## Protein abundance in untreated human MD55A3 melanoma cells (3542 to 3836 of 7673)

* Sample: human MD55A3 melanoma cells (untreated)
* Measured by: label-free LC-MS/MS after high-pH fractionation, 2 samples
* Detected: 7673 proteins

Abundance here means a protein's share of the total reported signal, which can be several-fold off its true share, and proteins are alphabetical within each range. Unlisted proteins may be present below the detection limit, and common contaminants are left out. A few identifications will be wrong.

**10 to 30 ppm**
symbol,accession,protein
AAR2,Q9Y312,Protein AAR2 homolog
ABCA8,O94911,ABC-type organic anion transporter ABCA8
ABTB2,Q8N961,Ankyrin repeat and BTB/POZ domain-containing protein 2
ACADS,P16219,"Short-chain specific acyl-CoA dehydrogenase, mitochondrial"
ACYP2,P14621,Acylphosphatase-2
ADAM17,P78536,Disintegrin and metalloproteinase domain-containing protein 17
AGFG1,P52594,Arf-GAP domain and FG repeat-containing protein 1
AGO1,Q9UL18,Protein argonaute-1
AHR,P35869,Aryl hydrocarbon receptor
AKT3,Q9Y243,RAC-gamma serine/threonine-protein kinase
ALAD,P13716,Delta-aminolevulinic acid dehydratase
AMFR,Q9UKV5,E3 ubiquitin-protein ligase AMFR
AMOT,Q4VCS5,Angiomotin
AMOTL1,Q8IY63,Angiomotin-like protein 1
AP2A2,O94973,AP-2 complex subunit alpha-2
AP3M1,Q9Y2T2,AP-3 complex subunit mu-1
AP3S1,Q92572,AP-3 complex subunit sigma-1
ARAP3,Q8WWN8,"Arf-GAP with Rho-GAP domain, ANK repeat and PH domain-containing protein 3"
ARHGEF18,Q6ZSZ5,Rho guanine nucleotide exchange factor 18
ARL8B,Q9NVJ2,ADP-ribosylation factor-like protein 8B
ARPC1A,Q92747,Actin-related protein 2/3 complex subunit 1A
ARSB,P15848,Arylsulfatase B
ASMTL,O95671,Probable bifunctional dTTP/UTP pyrophosphatase/methyltransferase protein
AXL,P30530,Tyrosine-protein kinase receptor UFO
BBX,Q8WY36,HMG box transcription factor BBX
BCKDK,O14874,Branched-chain alpha-ketoacid dehydrogenase kinase
BLOC1S2,Q6QNY1,Biogenesis of lysosome-related organelles complex 1 subunit 2
BOLA1,Q9Y3E2,BolA-like protein 1
BORCS5,Q969J3,BLOC-1-related complex subunit 5
BORCS7,Q96B45,BLOC-1-related complex subunit 7
BUB1B,O60566,Mitotic checkpoint serine/threonine-protein kinase BUB1 beta
C2orf49,Q9BVC5,Ashwin
CASP4,P49662,Caspase-4
CBLL1,Q75N03,E3 ubiquitin-protein ligase Hakai
CCDC71L,Q8N9Z2,Coiled-coil domain-containing protein 71L
CCDC93,Q567U6,Coiled-coil domain-containing protein 93
CCNH,P51946,Cyclin-H
CCZ1B/CCZ1,P86790,Vacuolar fusion protein CCZ1 homolog B
CDC42EP3,Q9UKI2,Cdc42 effector protein 3
CDYL,Q9Y232,Chromodomain Y-like protein
CGNL1,Q0VF96,Cingulin-like protein 1
CHAF1B,Q13112,Chromatin assembly factor 1 subunit B
CHCHD1,Q96BP2,Small ribosomal subunit protein mS37
CHDH,Q8NE62,"Choline dehydrogenase, mitochondrial"
CHMP7,Q8WUX9,Charged multivesicular body protein 7
CHPF2,Q9P2E5,Chondroitin sulfate glucuronyltransferase
CLCN7,P51798,H(+)/Cl(-) exchange transporter 7
CMTR1,Q8N1G2,Cap-specific mRNA (nucleoside-2'-O-)-methyltransferase 1
CNOT9,Q92600,CCR4-NOT transcription complex subunit 9
COG4,Q9H9E3,Conserved oligomeric Golgi complex subunit 4
COG8,Q96MW5,Conserved oligomeric Golgi complex subunit 8
COL4A1,P02462,Collagen alpha-1(IV) chain
COL5A3,P25940,Collagen alpha-3(V) chain
COLEC12,Q5KU26,Collectin-12
COMMD6,Q7Z4G1,COMM domain-containing protein 6
COMMD9,Q9P000,COMM domain-containing protein 9
COPG2,Q9UBF2,Coatomer subunit gamma-2
COQ8A,Q8NI60,"Atypical kinase COQ8A, mitochondrial"
CRELD1,Q96HD1,Protein disulfide isomerase CRELD1
CRTC2,Q53ET0,CREB-regulated transcription coactivator 2
CTPS2,Q9NRF8,CTP synthase 2
DDB2,Q92466,DNA damage-binding protein 2
DDX20,Q9UHI6,Probable ATP-dependent RNA helicase DDX20
DDX31,Q9H8H2,ATP-dependent DNA helicase DDX31
DEPDC7,Q96QD5,DEP domain-containing protein 7
DERA,Q9Y315,Deoxyribose-phosphate aldolase
DHX40,Q8IX18,Probable ATP-dependent RNA helicase DHX40
DNAJB14,Q8TBM8,DnaJ homolog subfamily B member 14
EHMT1,Q9H9B1,Histone-lysine N-methyltransferase EHMT1
EIF2AK4,Q9P2K8,eIF-2-alpha kinase GCN2
EIF2B2,P49770,Translation initiation factor eIF2B subunit beta
EIF2B5,Q13144,Translation initiation factor eIF2B subunit epsilon
ELOF1,P60002,Transcription elongation factor 1 homolog
EMC4,Q5J8M3,ER membrane protein complex subunit 4
ERCC2,P18074,General transcription and DNA repair factor IIH helicase subunit XPD
ERLEC1,Q96DZ1,Endoplasmic reticulum lectin 1
ERRFI1,Q9UJM3,ERBB receptor feedback inhibitor 1
ESS2,Q96DF8,Splicing factor ESS-2 homolog
EXOC6B,Q9Y2D4,Exocyst complex component 6B
EZH2,Q15910,Histone-lysine N-methyltransferase EZH2
FAM120B,Q96EK7,Constitutive coactivator of peroxisome proliferator-activated receptor gamma
FAM20C,Q8IXL6,Extracellular serine/threonine protein kinase FAM20C
FBLL1,A6NHQ2,RNA 2'-O-methyltransferase FBLL1
FBXL18,Q96ME1,F-box/LRR-repeat protein 18
FDX1,P10109,"Adrenodoxin, mitochondrial"
FGD4,Q96M96,"FYVE, RhoGEF and PH domain-containing protein 4"
FLYWCH1,Q4VC44,FLYWCH-type zinc finger-containing protein 1
FSD1,Q9BTV5,Fibronectin type III and SPRY domain-containing protein 1
GADD45A,P24522,Growth arrest and DNA damage-inducible protein GADD45 alpha
GAMT,Q14353,Guanidinoacetate N-methyltransferase
GBF1,Q92538,Golgi-specific brefeldin A-resistance guanine nucleotide exchange factor 1
GEMIN6,Q8WXD5,Gem-associated protein 6
GFER,P55789,FAD-linked sulfhydryl oxidase ALR
GGPS1,O95749,Geranylgeranyl pyrophosphate synthase
GMEB1,Q9Y692,Glucocorticoid modulatory element-binding protein 1
GNB4,Q9HAV0,Guanine nucleotide-binding protein subunit beta-4
GOLM1,Q8NBJ4,Golgi membrane protein 1
GOLPH3,Q9H4A6,Golgi phosphoprotein 3
GPATCH8,Q9UKJ3,G patch domain-containing protein 8
GPN1,Q9HCN4,GPN-loop GTPase 1
GTF2A2,P52657,Transcription initiation factor IIA subunit 2
GTF3C4,Q9UKN8,General transcription factor 3C polypeptide 4
GYG1,P46976,Glycogenin-1
HARS2,P49590,"Histidine--tRNA ligase, mitochondrial"
HDAC4,P56524,Histone deacetylase 4
HDHD5,Q9BXW7,Haloacid dehalogenase-like hydrolase domain-containing 5
HEATR1,Q9H583,HEAT repeat-containing protein 1
HELZ2,Q9BYK8,3'-5' exoribonuclease HELZ2
HINT2,Q9BX68,Adenosine 5'-monophosphoramidase HINT2
HIP1R,O75146,Huntingtin-interacting protein 1-related protein
HMCES,Q96FZ2,Abasic site processing protein HMCES
HMGCS1,Q01581,"Hydroxymethylglutaryl-CoA synthase, cytoplasmic"
IL6ST,P40189,Interleukin-6 receptor subunit beta
INIP,Q9NRY2,SOSS complex subunit C
INTS1,Q8N201,Integrator complex subunit 1
INTS14,Q96SY0,Integrator complex subunit 14
INTS7,Q9NVH2,Integrator complex subunit 7
ISCU,Q9H1K1,Iron-sulfur cluster assembly enzyme ISCU
ITCH,Q96J02,E3 ubiquitin-protein ligase Itchy homolog
ITSN2,Q9NZM3,Intersectin-2
JPH1,Q9HDC5,Junctophilin-1
KANK1,Q14678,KN motif and ankyrin repeat domain-containing protein 1
KCTD15,Q96SI1,BTB/POZ domain-containing protein KCTD15
KDM5A,P29375,Lysine-specific demethylase 5A
KIF20B,Q96Q89,Kinesin-like protein KIF20B
KIN,O60870,DNA/RNA-binding protein KIN17
KIRREL1,Q96J84,Kin of IRRE-like protein 1
KMT2A,Q03164,Histone-lysine N-methyltransferase 2A
KNSTRN,Q9Y448,Small kinetochore-associated protein
KNTC1,P50748,Kinetochore-associated protein 1
LGALS3BP,Q08380,Galectin-3-binding protein
LIMCH1,Q9UPQ0,LIM and calponin homology domains-containing protein 1
LNPEP,Q9UIQ6,Leucyl-cystinyl aminopeptidase
LNPK,Q9C0E8,Endoplasmic reticulum junction formation protein lunapark
LRRC41,Q15345,Leucine-rich repeat-containing protein 41
LRSAM1,Q6UWE0,E3 ubiquitin-protein ligase LRSAM1
LSM1,O15116,U6 snRNA-associated Sm-like protein LSm1
LYRM4,Q9HD34,LYR motif-containing protein 4
MAP1LC3B/MAP1LC3B2,Q9GZQ8,Microtubule-associated protein 1 light chain 3 beta
MAP3K6,O95382,Mitogen-activated protein kinase kinase kinase 6
MAPK14,Q16539,Mitogen-activated protein kinase 14
MAX,P61244,Protein max
MEAF6,Q9HAF1,Chromatin modification-related protein MEAF6
MED12,Q93074,Mediator of RNA polymerase II transcription subunit 12
MED22,Q15528,Mediator of RNA polymerase II transcription subunit 22
METTL14,Q9HCE5,N(6)-adenosine-methyltransferase non-catalytic subunit METTL14
METTL15,A6NJ78,12S rRNA N(4)-cytidine methyltransferase METTL15
METTL2B,Q6P1Q9,tRNA N(3)-cytidine methyltransferase METTL2B
MGME1,Q9BQP7,Mitochondrial genome maintenance exonuclease 1
MKRN2,Q9H000,E3 ubiquitin-protein ligase makorin-2
MOB1A,Q9H8S9,MOB kinase activator 1A
MOCOS,Q96EN8,Molybdenum cofactor sulfurase
MRPL42,Q9Y6G3,Large ribosomal subunit protein mL42
MRPL52,Q86TS9,Large ribosomal subunit protein mL52
MRPS12,O15235,Small ribosomal subunit protein uS12m
MRPS2,Q9Y399,Small ribosomal subunit protein uS2m
MTFR1L,Q9H019,Mitochondrial fission regulator 1-like
MTHFS,P49914,5-formyltetrahydrofolate cyclo-ligase
MTLN,Q8NCU8,Mitoregulin
MTMR6,Q9Y217,"Phosphatidylinositol-3,5-bisphosphate 3-phosphatase MTMR6"
MYCBP2,O75592,E3 ubiquitin-protein ligase MYCBP2
MYO6,Q9UM54,Unconventional myosin-VI
NAXD,Q8IW45,ATP-dependent (S)-NAD(P)H-hydrate dehydratase
NBN,O60934,Nibrin
NCOA3,Q9Y6Q9,Nuclear receptor coactivator 3
NCSTN,Q92542,Nicastrin
NFKBIE,O00221,NF-kappa-B inhibitor epsilon
NOA1,Q8NC60,Nitric oxide-associated protein 1
NOL9,Q5SY16,Polynucleotide 5'-hydroxyl-kinase NOL9
NPTX1,Q15818,Neuronal pentraxin-1
NSD1,Q96L73,"Histone-lysine N-methyltransferase, H3 lysine-36 specific"
NSD2,O96028,Histone-lysine N-methyltransferase NSD2
NSMCE2,Q96MF7,E3 SUMO-protein ligase NSE2
NSMCE3,Q96MG7,Non-structural maintenance of chromosomes element 3 homolog
NTM,Q9P121,Neurotrimin
NUDT19,A8MXV4,Acyl-coenzyme A diphosphatase NUDT19
NUDT3,O95989,Diphosphoinositol polyphosphate phosphohydrolase 1
NUP43,Q8NFH3,Nucleoporin Nup43
ODR4,Q5SWX8,Protein odr-4 homolog
OGA,O60502,Protein O-GlcNAcase
ORC1,Q13415,Origin recognition complex subunit 1
OTULIN,Q96BN8,Ubiquitin thioesterase otulin
OXSM,Q9NWU1,"3-oxoacyl-[acyl-carrier-protein] synthase, mitochondrial"
PAIP1,Q9H074,Polyadenylate-binding protein-interacting protein 1
PCID2,Q5JVF3,PCI domain-containing protein 2
PCOLCE,Q15113,Procollagen C-endopeptidase enhancer 1
PECR,Q9BY49,Peroxisomal trans-2-enoyl-CoA reductase
PEX1,O43933,Peroxisomal ATPase PEX1
PHLDA2,Q53GA4,Pleckstrin homology-like domain family A member 2
PIK3C3,Q8NEB9,Phosphatidylinositol 3-kinase catalytic subunit type 3
PIK3R2,O00459,Phosphatidylinositol 3-kinase regulatory subunit beta
PIP4K2A,P48426,Phosphatidylinositol 5-phosphate 4-kinase type-2 alpha
PLEKHA4,Q9H4M7,Pleckstrin homology domain-containing family A member 4
PNKD,Q8N490,Probable thioesterase PNKD
POGK,Q9P215,Pogo transposable element with KRAB domain
POLR2K,P53803,"DNA-directed RNA polymerases I, II, and III subunit RPABC4"
PPIP5K2,O43314,Inositol hexakisphosphate and diphosphoinositol-pentakisphosphate kinase 2
PPP6R2,O75170,Serine/threonine-protein phosphatase 6 regulatory subunit 2
PPP6R3,Q5H9R7,Serine/threonine-protein phosphatase 6 regulatory subunit 3
PRKAR1B,P31321,cAMP-dependent protein kinase type I-beta regulatory subunit
PRMT1,Q99873,Protein arginine N-methyltransferase 1
PROCR,Q9UNN8,Endothelial protein C receptor
PRPF18,Q99633,Pre-mRNA-splicing factor 18
PRR12,Q9ULL5,Proline-rich protein 12
PSMD14,O00487,26S proteasome non-ATPase regulatory subunit 14
PSMF1,Q92530,Proteasome inhibitor PI31 subunit
PTGES2,Q9H7Z7,Prostaglandin E synthase 2
PTOV1,Q86YD1,Prostate tumor-overexpressed gene 1 protein
PUSL1,Q8N0Z8,tRNA pseudouridine synthase-like 1
QNG1,Q5T6V5,Queuosine 5'-phosphate N-glycosylase/hydrolase
RAB5A,P20339,Ras-related protein Rab-5A
RABGGTA,Q92696,Geranylgeranyl transferase type-2 subunit alpha
RASA2,Q15283,Ras GTPase-activating protein 2
RBMXL1,Q96E39,"RNA binding motif protein, X-linked-like-1"
RDH13,Q8NBN7,Retinol dehydrogenase 13
RECQL5,O94762,ATP-dependent DNA helicase Q5
REEP3,Q6NUK4,Receptor expression-enhancing protein 3
RHBDF1,Q96CC6,Inactive rhomboid protein 1
RIOX2,Q8IUF8,Ribosomal oxygenase 2
RIPK1,Q13546,Receptor-interacting serine/threonine-protein kinase 1
RNF13,O43567,E3 ubiquitin-protein ligase RNF13
RNF214,Q8ND24,RING finger protein 214
RNF7,Q9UBF6,RING-box protein 2
RPF1,Q9H9Y2,Ribosome production factor 1
RPP30,P78346,Ribonuclease P protein subunit p30
RPUSD3,Q6P087,Mitochondrial mRNA pseudouridine synthase RPUSD3
RSBN1,Q5VWQ0,Lysine-specific demethylase 9
SEC14L2,O76054,SEC14-like protein 2
SETDB1,Q15047,Histone-lysine N-methyltransferase SETDB1
SFT2D3,Q587I9,Vesicle transport protein SFT2C
SGTB,Q96EQ0,Small glutamine-rich tetratricopeptide repeat-containing protein beta
SIPA1L2,Q9P2F8,Signal-induced proliferation-associated 1-like protein 2
SKIC8,Q9GZS3,Superkiller complex protein 8
SLC12A2,P55011,Solute carrier family 12 member 2
SLMAP,Q14BN4,Sarcolemmal membrane-associated protein
SMG7,Q92540,Nonsense-mediated mRNA decay factor SMG7
SP110,Q9HB58,Sp110 nuclear body protein
SPG7,Q9UQ90,Mitochondrial inner membrane m-AAA protease component paraplegin
SPRY2,O43597,Protein sprouty homolog 2
STK39,Q9UEW8,STE20/SPS1-related proline-alanine-rich protein kinase
STXBP4,Q6ZWJ1,Syntaxin-binding protein 4
SUGP1,Q8IWZ8,SURP and G-patch domain-containing protein 1
TAB2,Q9NYJ8,TGF-beta-activated kinase 1 and MAP3K7-binding protein 2
TAF6,P49848,Transcription initiation factor TFIID subunit 6
TAX1BP1,Q86VP1,Tax1-binding protein 1
TAX1BP3,O14907,Tax1-binding protein 3
TBC1D13,Q9NVG8,TBC1 domain family member 13
TEAD1/TEAD4/TEAD3/…,P28347,Transcriptional enhancer factor TEF-1
TELO2,Q9Y4R8,Telomere length regulation protein TEL2 homolog
THBS3,P49746,Thrombospondin-3
THUMPD3,Q9BV44,tRNA (guanine(6)-N(2))-methyltransferase THUMP3
TLK2,Q86UE8,Serine/threonine-protein kinase tousled-like 2
TMEM214,Q6NUQ4,Transmembrane protein 214
TMUB1,Q9BVT8,Transmembrane and ubiquitin-like domain-containing protein 1
TMX3,Q96JJ7,Protein disulfide-isomerase TMX3
TNIK,Q9UKE5,TRAF2 and NCK-interacting protein kinase
TNRC6A,Q8NDV7,Trinucleotide repeat-containing gene 6A protein
TNS2,Q63HR2,Tensin-2
TOE1,Q96GM8,Target of EGR1 protein 1
TP53I3,Q53FA7,Quinone oxidoreductase PIG3
TRIM33,Q9UPN9,E3 ubiquitin-protein ligase TRIM33
TRIM41,Q8WV44,E3 ubiquitin-protein ligase TRIM41
TRMT2A,Q8IZ69,tRNA (uracil-5-)-methyltransferase homolog A
TTN,Q8WZ42,Titin
TUBGCP6,Q96RT7,Gamma-tubulin complex component 6
UBA3,Q8TBC4,NEDD8-activating enzyme E1 catalytic subunit
UBAP2,Q5T6F2,Ubiquitin-associated protein 2
UBR7,Q8N806,Putative E3 ubiquitin-protein ligase UBR7
UHRF2,Q96PU4,E3 ubiquitin-protein ligase UHRF2
UNG,P13051,Uracil-DNA glycosylase
USE1,Q9NZ43,Vesicle transport protein USE1
UTP25,Q68CQ4,U3 small nucleolar RNA-associated protein 25 homolog
VAMP5,O95183,Vesicle-associated membrane protein 5
VCPIP1,Q96JH7,Deubiquitinating protein VCPIP1
VGLL4,Q14135,Transcription cofactor vestigial-like protein 4
VMA22,Q96NT0,Vacuolar ATPase assembly protein VMA22
VPS29,Q9UBQ0,Vacuolar protein sorting-associated protein 29
WDR44,Q5JSH3,WD repeat-containing protein 44
WDR89,Q96FK6,WD repeat-containing protein 89
WIPI1,Q5MNZ9,WD repeat domain phosphoinositide-interacting protein 1
YIF1A,O95070,Protein YIF1A
YIF1B,Q5BJH7,Protein YIF1B
YIPF3,Q9GZM5,Protein YIPF3
ZBTB7A,O95365,Zinc finger and BTB domain-containing protein 7A
ZCCHC17,Q9NP64,Zinc finger CCHC domain-containing protein 17
ZKSCAN1,P17029,Zinc finger protein with KRAB and SCAN domains 1
ZKSCAN8,Q15776,Zinc finger protein with KRAB and SCAN domains 8
ZMIZ1,Q9ULJ6,Zinc finger MIZ domain-containing protein 1
ZMYM2,Q9UBW7,Zinc finger MYM-type protein 2
ZNF143,P52747,Zinc finger protein 143
ZNF146,Q15072,Zinc finger protein OZF
ZNF346,Q9UL40,Zinc finger protein 346
ZNF512B,Q96KM6,Zinc finger protein 512B
ZNF579,Q8NAF0,Zinc finger protein 579
ZNHIT6,Q9NWK9,Box C/D snoRNA protein 1